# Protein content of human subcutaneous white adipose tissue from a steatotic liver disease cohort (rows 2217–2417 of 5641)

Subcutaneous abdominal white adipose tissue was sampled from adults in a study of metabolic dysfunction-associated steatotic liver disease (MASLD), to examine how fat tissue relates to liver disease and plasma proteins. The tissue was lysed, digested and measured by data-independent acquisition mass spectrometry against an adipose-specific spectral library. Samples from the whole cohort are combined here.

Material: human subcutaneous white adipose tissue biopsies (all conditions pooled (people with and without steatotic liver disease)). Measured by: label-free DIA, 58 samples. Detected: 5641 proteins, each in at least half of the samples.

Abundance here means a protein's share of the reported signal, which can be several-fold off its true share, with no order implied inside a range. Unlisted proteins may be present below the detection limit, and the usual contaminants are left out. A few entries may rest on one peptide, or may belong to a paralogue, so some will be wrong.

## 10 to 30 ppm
Palmitoyl-protein thioesterase ABHD10, mitochondrial (ABHD10); Apoptotic chromatin condensation inducer in the nucleus (ACIN1); Fatty acid CoA ligase Acsl3 (ACSL3); Actin-like protein 6A (ACTL6A); Arf-GAP domain and FG repeat-containing protein 1 (AGFG1); Rabankyrin-5 (ANKFY1); Anoctamin-6 (ANO6); AP-1 complex subunit mu-1 (AP1M1); ADP-ribosylation factor 5 (ARF5); Rho guanine nucleotide exchange factor 1 (ARHGEF1); V-type proton ATPase subunit D (ATP6V1D); Attractin (ATRN); BPTF-associated chromatin complex component 1 (BACC1); Apoptosis regulator BAX (BAX); BRO1 domain-containing protein BROX (BROX); Transcription factor BTF3 (BTF3); Complement C2 (C2); C4b-binding protein beta chain (C4BPB); Complement component C8 beta chain (C8B); Caspase recruitment domain-containing protein 9 (CARD9); Centrosomal protein CCDC61 (CCDC61); Coiled-coil domain-containing protein 90B, mitochondrial (CCDC90B); CD109 antigen (CD109); CD2 antigen cytoplasmic tail-binding protein 2 (CD2BP2); Complement decay-accelerating factor (CD55); Lymphocyte function-associated antigen 3 (CD58); Calcineurin B homologous protein 1 (CHP1); Cytochrome c oxidase assembly factor 4 homolog, mitochondrial (COA4).
Collagen alpha-6(VI) chain (COL6A6); Procollagen galactosyltransferase 1 (COLGALT1); COMM domain-containing protein 3 (COMMD3); COP9 signalosome complex subunit 6 (COPS6); Carboxypeptidase N subunit 2 (CPN2); Cleavage and polyadenylation specificity factor subunit 7 (CPSF7); Carnitine O-palmitoyltransferase 2, mitochondrial (CPT2); Cellular retinoic acid-binding protein 2 (CRABP2); Carnitine O-acetyltransferase (CRAT); Tyrosine-protein kinase CSK (CSK); Catenin beta-1 (CTNNB1); Cytochrome b-245 light chain (CYBA); DDRGK domain-containing protein 1 (DDRGK1); Peroxisomal 2,4-dienoyl-CoA reductase [(3E)-enoyl-CoA-producing] (DECR2); Dihydroorotate dehydrogenase (quinone), mitochondrial (DHODH); Protein dpy-30 homolog (DPY30); Dystrobrevin beta (DTNB); Proteasome adapter and scaffold protein ECM29 (ECPAS); Eukaryotic translation initiation factor 2A (EIF2A); Interferon-induced, double-stranded RNA-activated protein kinase (EIF2AK2); Eukaryotic initiation factor 4A-III (EIF4A3); Eukaryotic translation initiation factor 4E-binding protein 1 (EIF4EBP1); ER membrane protein complex subunit 10 (EMC10); Echinoderm microtubule-associated protein-like 2 (EML2); Ectonucleoside triphosphate diphosphohydrolase 1 (ENTPD1); Erlin-1 (ERLIN1); FAS-associated factor 2 (FAF2); Phenylalanine--tRNA ligase beta subunit (FARSB).
Fructose-1,6-bisphosphatase 1 (FBP1); F-box only protein 7 (FBXO7); NADPH:adrenodoxin oxidoreductase, mitochondrial (FDXR); Peptidyl-prolyl cis-trans isomerase FKBP10 (FKBP10); Tissue alpha-L-fucosidase (FUCA1); Guanylate-binding protein 1 (GBP1); Growth hormone-inducible transmembrane protein (GHITM); GTPase IMAP family member 1 (GIMAP1); ARF GTPase-activating protein GIT2 (GIT2); Ganglioside GM2 activator (GM2A); Guanine nucleotide-binding protein subunit beta-4 (GNB4); Platelet glycoprotein Ib alpha chain (GP1BA); Eukaryotic peptide chain release factor GTP-binding subunit ERF3B (GSPT2); General transcription factor II-I (GTF2I); Putative GTP-binding protein 6 (GTPBP6); Glycogenin-2 (GYG2); Glycogen [starch] synthase, muscle (GYS1); Factor VII-activating protease (HABP2); 5'-deoxynucleotidase HDDC2 (HDDC2); Huntingtin-interacting protein 1 (HIP1); Signal peptide peptidase (HM13); Hippocalcin-like protein 1 (HPCAL1); GTPase HRas (HRAS); (3R)-3-hydroxyacyl-CoA dehydrogenase (HSD17B8); E3 ubiquitin-protein ligase HUWE1 (HUWE1); Isoleucine--tRNA ligase, mitochondrial (IARS2); Gamma-interferon-inducible lysosomal thiol reductase (IFI30); Insulin-like growth factor-binding protein 7 (IGFBP7).
Immunoglobulin heavy variable 2-26 (IGHV2-26); Immunoglobulin heavy variable 5-51 (IGHV5-51); Immunoglobulin kappa variable 1D-16 (IGKV1D-16); Immunoglobulin lambda variable 3-1 (IGLV3-1); Immunoglobulin superfamily member 8 (IGSF8); Pro-interleukin-16 (IL16); 2-hydroxyacyl-CoA lyase 2 (ILVBL); Inositol monophosphatase 1 (IMPA1); Immunoglobulin superfamily containing leucine-rich repeat protein (ISLR); Kelch repeat and BTB domain-containing protein 11 (KBTBD11); Kinesin light chain 1 (KLC1); Importin subunit alpha-4 (KPNA3); Serine beta-lactamase-like protein LACTB, mitochondrial (LACTB); Ragulator complex protein LAMTOR2 (LAMTOR2); Lysosomal acid lipase/cholesteryl ester hydrolase (LIPA); Lysyl oxidase homolog 1 (LOXL1); Leucine-rich repeat flightless-interacting protein 1 (LRRFIP1); Putative RNA-binding protein Luc7-like 2 (LUC7L2); Lysophospholipase-like protein 1 (LYPLAL1); Protein mago nashi homolog 2 (MAGOHB); MARCKS-related protein (MARCKSL1); Mannan-binding lectin serine protease 2 (MASP2); Protein MIX23 (MIX23); Protein MMP24OS (MMP24OS); MOB kinase activator 1A (MOB1A); Myosin phosphatase Rho-interacting protein (MPRIP); Small ribosomal subunit protein mS26 (MRPS26); Mitochondrial peptide methionine sulfoxide reductase (MSRA).
Mitochondrial amidoxime reducing component 2 (MTARC2); Unconventional myosin-Ib (MYO1B); Acyl carrier protein, mitochondrial (NDUFAB1); NADH dehydrogenase [ubiquinone] 1 alpha subcomplex assembly factor 2 (NDUFAF2); Neuronal growth regulator 1 (NEGR1); BOS complex subunit NOMO2 (NOMO2); RNA-binding protein Nova-2 (NOVA2); 5'-nucleotidase (NT5E); Uridine diphosphate glucose pyrophosphatase NUDT14 (NUDT14); Prolyl 4-hydroxylase subunit alpha-1 (P4HA1); Polyadenylate-binding protein 4 (PABPC4); Propionyl-CoA carboxylase alpha chain, mitochondrial (PCCA); Proliferating cell nuclear antigen (PCNA); Programmed cell death protein 4 (PDCD4); Peroxisomal membrane protein PEX14 (PEX14); Phosphoribosylformylglycinamidine synthase (PFAS); Serine/threonine-protein phosphatase PGAM5, mitochondrial (PGAM5); Phosphoglucomutase-like protein 5 (PGM5); Glycerol-3-phosphate phosphatase (PGP); PHD finger-like domain-containing protein 5A (PHF5A); Peptidase inhibitor 16 (PI16); Peptidyl-prolyl cis-trans isomerase NIMA-interacting 4 (PIN4); Phospholipase A and acyltransferase 3 (PLAAT3); Multifunctional procollagen lysine hydroxylase and glycosyltransferase LH3 (PLOD3); Peptidyl-prolyl cis-trans isomerase C (PPIC); Peptidyl-prolyl cis-trans isomerase H (PPIH); Protein phosphatase inhibitor 2 (PPP1R2); Neurabin-2 (PPP1R9B).
Guanine nucleotide-exchange factor SEC12 (PREB); Proteoglycan 4 (PRG4); 5'-AMP-activated protein kinase catalytic subunit alpha-1 (PRKAA1); Protein kinase C delta type (PRKCD); Protein arginine N-methyltransferase 5 (PRMT5); Major prion protein (PRNP); Phosphoribosyl pyrophosphate synthase-associated protein 2 (PRPSAP2); Protein PRRC1 (PRRC1); Prostaglandin-H2 D-isomerase (PTGDS); Receptor-type tyrosine-protein phosphatase C (PTPRC); Queuosine 5'-phosphate N-glycosylase/hydrolase (QNG1); Ras-related protein Rab-12 (RAB12); Ral GTPase-activating protein subunit alpha-1 (RALGAPA1); Ran GTPase-activating protein 1 (RANGAP1); RNA-binding protein with multiple splicing (RBPMS); ATP-dependent DNA helicase Q1 (RECQL); Raftlin (RFTN1); Protein XRP2 (RP2); Replication protein A 32 kDa subunit (RPA2); SUMO-activating enzyme subunit 1 (SAE1); Scinderin (SCIN); SEC23-interacting protein (SEC23IP); Protein sel-1 homolog 1 (SEL1L); Selenoprotein H (SELENOH); Selenoprotein M (SELENOM); Superkiller complex protein 8 (SKIC8); SLAIN motif-containing protein 2 (SLAIN2); Neutral amino acid transporter B(0) (SLC1A5).
Mitochondrial dicarboxylate carrier (SLC25A10); Survival motor neuron protein (SMN1); Beta-1-syntrophin (SNTB1); Sorbitol dehydrogenase (SORD); Sortilin (SORT1); Protein phosphatase Slingshot homolog 3 (SSH3); Serine/threonine-protein kinase 24 (STK24); Syntaxin-11 (STX11); Switch-associated protein 70 (SWAP70); Transcription elongation factor A protein 1 (TCEA1); Trans-Golgi network integral membrane protein 2 (TGOLN2); Protein THEM6 (THEM6); Mitochondrial import inner membrane translocase subunit Tim8 B (TIMM8B); Transmembrane emp24 domain-containing protein 1 (TMED1); Transmembrane protein 11, mitochondrial (TMEM11); Transmembrane protein 192 (TMEM192); Transmembrane protein 245 (TMEM245); Transmembrane protein 263 (TMEM263); Thioredoxin-related transmembrane protein 4 (TMX4); Tensin-3 (TNS3); DNA topoisomerase 1 (TOP1); Tubulin--tyrosine ligase-like protein 12 (TTLL12); Ubiquitin domain-containing protein UBFD1 (UBFD1); Ubiquitin-like domain-containing CTD phosphatase 1 (UBLCP1); UDP-glucose:glycoprotein glucosyltransferase 2 (UGGT2); Ubiquitin-related modifier 1 (URM1); Uroporphyrinogen decarboxylase (UROD); Vacuolar protein sorting-associated protein 16 homolog (VPS16).
Vacuolar protein-sorting-associated protein 36 (VPS36); Vacuolar protein sorting-associated protein 37C (VPS37C); WD repeat-containing protein 44 (WDR44); Tyrosine-protein kinase Yes (YES1); Synaptobrevin homolog YKT6 (YKT6).